## Homo sapiens S100G, Protein S100-G

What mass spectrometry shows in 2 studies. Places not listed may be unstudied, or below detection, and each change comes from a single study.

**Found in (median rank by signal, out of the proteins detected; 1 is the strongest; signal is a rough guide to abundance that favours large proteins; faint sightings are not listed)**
  jejunal enterocytes  #65 of 6200 (1 study)
  jejunal mucosa  #150 of 6400 (1 study)
  intestine  #150 of 2200 (1 study)

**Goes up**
  basal-out suspension culture vs Matrigel culture, both in differentiation medium for 6 days [human jejunal enteroids derived from adult stem cells]: 5.4x (n=4)